Title: KIAA0513, Uncharacterized protein KIAA0513, Homo sapiens [O60268]

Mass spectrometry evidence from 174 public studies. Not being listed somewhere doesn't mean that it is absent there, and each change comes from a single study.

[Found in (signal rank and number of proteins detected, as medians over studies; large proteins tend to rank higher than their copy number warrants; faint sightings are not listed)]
* entorhinal cortex — no. 520 of 4800 (1 study)
* CA1 region of hippocampus — no. 560 of 5300 (1 study)
* dorsolateral prefrontal cortex — no. 420 of 2800 (1 study)
* perirhinal cortex — no. 570 of 4900 (1 study)
* temporal cortex — no. 620 of 4800 (2 studies, 610 to 620)
* hippocampus — no. 610 of 4100 (4 studies, 500 to 660)
* frontal cortex — no. 630 of 3500 (6 studies, 510 to 1300)
* cerebral cortex — no. 820 of 5500 (5 studies, 430 to 1200)
* platelets — no. 700 of 3100 (7 studies, 540 to 1800)
* prefrontal cortex — no. 500 of 1600 (3 studies, 490 to 960)
* middle temporal gyrus — no. 710 of 3200 (1 study)
* sensorimotor cortex — no. 750 of 3200 (1 study)
* premotor cortex — no. 830 of 3700 (1 study)
* temporal lobe — no. 840 of 3800 (1 study)
* cerebellum — no. 860 of 3700 (5 studies, 680 to 970)
* occipital cortex — no. 900 of 3800 (1 study)
* hippocampal graft (Homo sapiens with Mus musculus) — no. 1300 of 7600 (1 study)
* blood platelets — no. 780 of 2600 (4 studies, 660 to 1200)
* white matter — no. 930 of 3600 (3 studies, 850 to 2400)
* amygdala — no. 710 of 1700 (1 study)
* cerebellar cortex — no. 700 of 1500 (1 study)
* dentate gyrus — no. 1300 of 4900 (1 study)
* motor cortex — no. 1100 of 3000 (1 study)
* peripheral blood mononuclear cells — no. 1500 of 6300 (3 studies, 870 to 2700)
* parietal cortex — no. 1200 of 3700 (1 study)
* NB4 cells — no. 1300 of 3800 (1 study)
* brain — no. 1600 of 4700 (5 studies, 890 to 4300)
* pheochromocytoma cells — no. 1500 of 3600 (1 study)
* iPSC-derived dopaminergic neurons — no. 2300 of 8800 (1 study)
* olfactory bulb — no. 1400 of 3000 (2 studies, 1000 to 1700)
* mature monocyte-derived dendritic cells (Homo sapiens with human herpesvirus 1) — no. 1500 of 3800 (1 study)
* LGG275 astrocytoma cells — no. 1800 of 5300 (1 study)
* neurons — no. 2000 of 5800 (1 study)
* low-density neutrophils — no. 1500 of 3100 (1 study)
* iPSC-derived neurons — no. 2500 of 7500 (2 studies, 2400 to 2600)
* induced neurons — no. 2200 of 5900 (3 studies, 1700 to 3300)
* blood neutrophils — no. 1900 of 4200 (4 studies, 1000 to 2300)
* iPSC-derived cortical neurons — no. 2000 of 4600 (1 study)
* iPSC-derived neuronal cells — no. 2600 of 7600 (1 study)
* bone marrow plasma cells — no. 2300 of 5900 (1 study)
* NCI-H929 cells — no. 2700 of 8500 (1 study)
* neutrophils — no. 1600 of 2900 (5 studies, 1300 to 2800)
* double-positive cells — no. 2400 of 5800 (1 study)
* monocyte-derived mature dendritic cells (Homo sapiens with Human alphaherpesvirus 2) — no. 1900 of 3900 (1 study)
* monocytes — no. 1800 of 3400 (2 studies, 1700 to 2000)
* sperm — no. 2300 of 5000 (1 study)
* tear fluid — no. 1900 of 3200 (2 studies, 1500 to 2200)
* organotypic epidermis — no. 2700 of 6700 (1 study)
* brainstem — no. 2100 of 4000 (1 study)
* MCF7 and T47D cells — no. 3000 of 7400 (1 study)
* glioblastoma tumor — no. 2000 of 3100 (1 study)
* intermediate monocytes — no. 2300 of 4100 (1 study)
* paraganglioma — no. 2100 of 3500 (1 study)
* cortical organoids — no. 2600 of 4900 (3 studies, 2300 to 3200)
* monocyte-derived mature dendritic cells (Homo sapiens with Human alphaherpesvirus 1) — no. 2300 of 3900 (1 study)
* colon — no. 2100 of 3300 (2 studies, 1100 to 3200)
* IMR-90 cells — no. 3300 of 7500 (1 study)
* iPSC-derived midbrain dopaminergic neurons — no. 3200 of 6800 (2 studies, 2800 to 3600)
* skin organoid epidermis — no. 3300 of 7100 (1 study)
* iPSC-derived neural cells — no. 3600 of 8300 (1 study)
* telencephalic organoids — no. 3100 of 5900 (1 study)
* epidermis of skin equivalent — no. 2600 of 3700 (1 study)
* high-grade glioma — no. 3000 of 4600 (1 study)
* occipital artery — no. 2900 of 4200 (1 study)
* hTERT RPE-1 cells — no. 3800 of 7100 (1 study)
* neural progenitor cells — no. 3800 of 6700 (2 studies, 3600 to 4000)
* cerebral organoids — no. 3900 of 6800 (4 studies, 3700 to 4800)
* iPSC-derived microglia — no. 3800 of 6500 (1 study)
* HFFF-TERT fibroblasts (Homo sapiens with human cytomegalovirus) — no. 4100 of 7300 (1 study)
* A-498 cells — no. 4300 of 7400 (1 study)
* HFFF2 cells — no. 4100 of 6700 (1 study)
* monocyte-derived macrophages — no. 3900 of 5800 (2 studies)
* mesenchymal stem cells — no. 4100 of 6300 (1 study)
* glioblastoma — no. 4900 of 8300 (2 studies, 4500 to 5400)
* articular chondrocytes — no. 4700 of 7200 (1 study)
* osteoblasts — no. 4600 of 7100 (1 study)
* HEK293T cells — no. 5000 of 8000 (2 studies, 4900 to 5100)
* K562 cells — no. 5000 of 8100 (5 studies, 2300 to 5400)
* U2OS cells — no. 5200 of 8700 (1 study)
* JJN-3 cells — no. 5200 of 8400 (1 study)
* kidney tubular epithelial cells — no. 5400 of 9200 (1 study)
* medulloblastoma — no. 5300 of 8200 (1 study)
* medulloblastoma tumor — no. 5400 of 8300 (1 study)
* lymphoma cell lines — no. 5600 of 9100 (1 study)
* valve interstitial cells — no. 5200 of 7600 (1 study)
* HEK293 cells — no. 5700 of 8900 (2 studies, 5300 to 6000)
* MDA-MB-231 cells — no. 6200 of 9400 (1 study)

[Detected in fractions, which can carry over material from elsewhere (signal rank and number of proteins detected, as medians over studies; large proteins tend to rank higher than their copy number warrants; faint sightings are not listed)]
* seminal plasma, extracellular vesicles — no. 250 of 2200 (1 study)
* cerebral cortex, synaptoneurosomes — no. 620 of 5400 (1 study)
* brain, sarkosyl-insoluble fraction — no. 430 of 2500 (1 study)
* angular gyrus, Sarkosyl-soluble fraction — no. 580 of 4000 (1 study)
* blood plasma, depleted of abundant proteins — no. 640 of 3900 (2 studies, 450 to 830)
* frontal cortex, sarkosyl-insoluble fraction — no. 550 of 2100 (1 study)
* white matter, extracellular vesicles — no. 1000 of 3500 (1 study)
* angular gyrus, sarkosyl-insoluble fraction — no. 2000 of 7500 (1 study)

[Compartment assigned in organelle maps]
* cytosol — NCI-H1568 cells, HEK293 cells, SGBS preadipocytes

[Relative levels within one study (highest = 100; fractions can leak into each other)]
* SK-BR-3 cells 100, MCF7 cells 94, HCC1954 cells 91, HCC1937 cells 57, down to HCC1569 cells 32
* HCC1419 cells 100, T47D cells 89, MCF7 cells 65, BT-20 cells 48, down to SUM149PT cells 26
* HCC1937 cells 100, SUM185PE cells 77, MDA-MB-231 cells 36, MDA-MB-468 cells 36, down to HCC2157 cells 17
* TALL-104 cells 100, COG-LL-356h cells 87, Kasumi-10 cells 85, Jurkat cells 83, down to Kasumi-2 cells 8

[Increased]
* ITM2B knockdown vs control, in migrasomes purified from human 786-O renal carcinoma cells: 1.6× (n=3)
* EBV infection (14 days) vs uninfected, in primary B cells isolated from human peripheral blood and cultured: 2.6× (n=3)
* EBV infection (28 days) vs uninfected, in primary B cells isolated from human peripheral blood and cultured: 3× (n=3)
* day 70 vs day 0 of differentiation, in human cerebral organoids derived from stem cells: 1.9× (n=4)
* day 120 vs day 0 of differentiation, in human cerebral organoids derived from stem cells: 2× (n=4)
* cortical organoids (IDMA medium) vs undifferentiated iPSCs, in 10-week cortical organoids differentiated from human induced pluripotent stem cells vs human induced pluripotent stem cells (UCLiOO017-A-1 line): quantified only in IDMA organoid (n=3)
* cortical organoids (BrainPhys medium) vs undifferentiated iPSCs, in 10-week cortical organoids differentiated from human induced pluripotent stem cells vs human induced pluripotent stem cells (UCLiOO017-A-1 line): quantified only in BrainPhys organoid (n=3)
* embryoid bodies vs iPSCs, in embryoid bodies differentiated from human hi12 iPSCs vs human hi12 induced pluripotent stem cells: 3.2× (n=3)
* orthochromatic stage vs polychromatophilic stage, in FACS-sorted erythroid cells from in vitro differentiation of human CD34+ hematopoietic stem and progenitor cells: 2.2× (n=4)
* 5 µM FRB44 vs untreated, in patient-derived GNS166 glioma stem cells cultured as adherent neural stem cell cultures: 2.1× (n=4)
* 5 µM FRB56 vs untreated, in patient-derived GNS166 glioma stem cells cultured as adherent neural stem cell cultures: 2.1× (n=4)
* YRDC knockdown vs control knockdown, both in high threonine medium, in human GSC456 glioblastoma stem cells: 3× (n=4)
* TM9SF2 knockdown vs non-targeting shRNA control, in human H460 lung cancer cells: 1.8× (n=3)
* gefitinib-resistant HCC827/GR vs parental HCC827, in human HCC827 lung adenocarcinoma cells: 1.6× (n=3)
* chronic heat stress 39 °C for 4 days vs 37 °C, Hsp90α knockout, in human HEK293T cells: 2× (n=3)
* DMAG-17 (3 days) vs untreated, in proliferative early-passage human IMR90 lung fibroblasts: 1.8× (n=3)
* Ngn2-induced neurons (18 days) vs hiPSCs, in human hiPSC-derived Ngn2-induced neurons vs human hiPSCs: 110× (n=2)
* 9 days of differentiation vs undifferentiated iPSCs, in human iPSC-derived NGN2-induced glial-free excitatory neurons (igNeurons) differentiated from iPSCs: 2.7× (n=3)
* day 40 neurons vs undifferentiated iPSCs, in human iPSC-derived NGN2-induced glial-free excitatory neurons (igNeurons) differentiated from iPSCs: 6.1× (n=3)
* day 7 of neuronal induction vs undifferentiated iPSCs, in human iPSC-derived cells carrying doxycycline-inducible NGN2, cultured feeder-free: quantified only in Day 7 neurons (n=3)
* day 14 of neuronal induction vs undifferentiated iPSCs, in human iPSC-derived cells carrying doxycycline-inducible NGN2, cultured feeder-free: quantified only in Day 14 neurons (n=3)
* day 17 of differentiation vs day 0, in human induced pluripotent stem cells differentiated into keratinocytes in culture: quantified only in Day 17 (n=5)
* day 3 of neuronal differentiation vs undifferentiated iPSCs, in human KOLF2.1J iPSCs differentiated into neurons in culture: 3700× (n=5)
* day 7 of neuronal differentiation vs undifferentiated iPSCs, in human KOLF2.1J iPSCs differentiated into neurons in culture: 4900× (n=5)
* day 10 of neuronal differentiation vs undifferentiated iPSCs, in human KOLF2.1J iPSCs differentiated into neurons in culture: 11000× (n=5)
* day 14 of neuronal differentiation vs undifferentiated iPSCs, in human KOLF2.1J iPSCs differentiated into neurons in culture: 14000× (n=5); this study has 2 more such comparisons
* PMA vs untreated, in SNORD98-inactivated cells, in human K562 cells with SNORD98 gene inactivated: quantified only in SNORD98 KO PMA (n=4)
* PMA vs untreated, in SNORD91A-inactivated cells, in human K562 cells with SNORD91A gene inactivated: 3.1× (n=4)
* 10 nM R1881 vs ethanol vehicle, in human LNCaP cells grown in charcoal-stripped serum medium: 2.2× (n=3)
* FGF2 (24 h) vs control, in human MCF-7 breast cancer cells: quantified only in FGF2 24 h (n=3)
* FGF4 (24 h) vs control, in human MCF-7 breast cancer cells: quantified only in FGF4 24 h (n=3)
* long-term estrogen-deprived (LTED) cells in their own estrogen-free medium vs parental cells in normal medium, in human MCF7 breast cancer cells: 3× (n=3)
* tamoxifen-resistant (TAMR) cells with 4-hydroxytamoxifen vs parental cells in normal medium, in human MCF7 breast cancer cells: 1.9× (n=3)
* long-term estrogen deprivation vs parental regular medium, in human MCF7 breast cancer cells: 1.8× (n=3)
* palbociclib (7 days) vs DMSO, in serum-containing medium, in human MDA-MB-231 breast cancer cells: 1.4× (n=2)
* palbociclib (7 days) vs DMSO, serum-free medium for the last 24 h, in human MDA-MB-231 breast cancer cells: 1.3× (n=3)
* RMC-7977 (168 h) vs DMSO, in human PANC-1 pancreatic cancer cells: 1.7× (n=3)
* 500 nM brequinar (24 h) vs DMSO, in human PaTu-8988T pancreatic cancer cells: 1.4× (n=3)
* 48 h after enzymatic dissociation vs undissociated monolayer, in human induced pluripotent stem cell-derived retinal pigment epithelium monolayers: 1.3× (n=3)
* differentiation for 10 days vs undifferentiated, wild type, in human SH-SY5Y neuroblastoma cells: 2.7× (n=3)
* day 60 vs day 40, in intact dorsal forebrain-enriched telencephalic organoids grown from human H9 embryonic stem cells: 1.4× (n=3)
* day 90 vs day 60, in intact dorsal forebrain-enriched telencephalic organoids grown from human H9 embryonic stem cells: 1.4× (n=3)
* temozolomide for 6 days vs untreated, in human U251 glioblastoma cells under continuous temozolomide treatment: 2.7× (n=5)

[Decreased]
* 22Rv1 prostate cancer cells vs benign RWPE-1 cells, both in MEM, in human 22Rv1 prostate cancer cells vs human RWPE-1 benign prostate epithelial cells: quantified only in RWPE-1 MEM (n=3)
* c9+FTLD-TDP vs healthy control, in brain tissue from human donors: 1.9× (n=10)
* development group (neonates and infants) vs children and adults, in brain microvessels isolated from post-mortem human cortex: 4× (n=10)
* Alzheimer's disease (Braak 4-6) vs non-demented controls (Braak 0-3), in frontal cortex tissue homogenates from human donors: 1.8× (n=30)
* cerebral amyloid angiopathy vs non-demented controls (Braak 0-3), in frontal cortex tissue homogenates from human donors: 2.8× (n=5)
* doxycycline-induced AFG3L2 E408Q vs uninduced (DMSO), in human HEK cells with inducible His-tagged AFG3L2: 1.7× (n=5)
* doxycycline-induced SPG7 E409Q vs uninduced (DMSO), in human HEK cells with inducible His-tagged SPG7: 2.5× (n=5)
* iPSC 201B7 vs parental dermal fibroblasts, in human induced pluripotent stem cells 201B7 vs human dermal fibroblasts HDF1388 in culture: quantified only in Fibroblasts (n=3)
* imatinib-resistant ImR vs parental K562, both drug-free, in human K562 chronic myeloid leukemia cells and their imatinib-resistant derivative ImR: 1.8× (n=4)
* large cell neuroendocrine carcinoma vs adenocarcinoma, in early-stage non-small cell lung cancer tumours: 1.6× (n=10)
* co-culture with neural progenitor cells vs spheroids alone, in human MCF-7 breast cancer cells FACS-sorted from 3D spheroids: 1.4× (n=4)
* IFN-γ (24 h) vs no IFN-γ, both with negative control siRNA, in human NCI-H1944 lung adenocarcinoma cells: 1.3× (n=3)
* IFN-γ (48 h) vs no IFN-γ, both with PTP4A1 siRNA, in human NCI-H1944 lung adenocarcinoma cells: 1.4× (n=3)
* PC3 prostate cancer cells vs benign RWPE-1 cells, both in MEM, in human PC3 prostate cancer cells vs human RWPE-1 benign prostate epithelial cells: 1.7× (n=3)
* KSFM vs MEM culture medium in RWPE-1 cells, in human RWPE-1 benign prostate epithelial cells: 1.8× (n=3)
* 10 µM TBBPA vs DMSO (8 days), in in vitro differentiated human SGBS adipocytes: 1.9× (n=4)
* 10 µM TCBPA vs DMSO (8 days), in in vitro differentiated human SGBS adipocytes: 1.8× (n=4)
* TBXT-inhibiting DARPin D4 vs control DARPin E3_5, both with non-targeting sgRNA, in human UM-Chor1 chordoma cells expressing Cas9: 2× (n=3)
* TBXT-inhibiting DARPin D4 vs control DARPin E3_5, both with IGFBP3 knockout, in human UM-Chor1 chordoma cells expressing Cas9: 1.7× (n=3)

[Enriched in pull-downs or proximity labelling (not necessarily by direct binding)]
* wild-type ZFP36L1-APEX2 pull-down vs GFP-APEX2 control, in streptavidin pull-downs of APEX2-labelled proteins from human HEK293T cells expressing APEX2 fusion constructs: 2.4× (n=3)

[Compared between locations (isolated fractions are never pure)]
* density fraction 4 (endo-lysosomal-enriched EVs) vs fraction 1 (plasma membrane-enriched EVs), in extracellular vesicles isolated by density gradient from postmortem brain tissue of individuals with Alzheimer's disease: 2.4× higher (n=8)
* nucleus vs cytosol, resting cells, in Homo sapiens CD4+ T cells: 6.5× lower (n=3)
* membrane/organelle fraction vs cytosol, resting cells, in Homo sapiens CD4+ T cells: 3.2× lower (n=3)
* isolated cerebral vessels vs bulk cortical tissue, in cortical brain tissue of healthy adult humans: 6.2× lower (n=4)
* CD44-negative GLAST-negative oligodendrocyte-like cells vs CD44-positive GLAST-positive astrocyte-like cells, in sorted cells of the IDH1-mutant astrocytoma-derived line LGG275 after growth factor withdrawal: 2.5× lower (n=3)
* hSYN1::dTomato+ neurons vs SOX2::EGFP+ progenitors at day 40, in Homo sapiens: 2.4× higher (n=3)
* hSYN1::dTomato+ neurons vs SOX2::EGFP+ progenitors at day 60, in Homo sapiens: 2.8× higher (n=3)
* hSYN1::dTomato+ neurons vs SOX2::EGFP+ progenitors at day 90, in Homo sapiens: 3.2× higher (n=3)
* hSYN1::dTomato+ neurons vs SOX2::EGFP+ progenitors at day 120, in Homo sapiens: 2.4× higher (n=3)
* white matter vs cortex in control brain, in laser-microdissected formalin-fixed post-mortem human brain tissue: 10× lower (n=3)

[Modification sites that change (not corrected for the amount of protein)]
* S279 phosphorylation (O60268): CRP-XL (10 µg/ml, 5 min) vs resting, in washed blood platelets from healthy adult volunteers: 1.5× higher (n=5)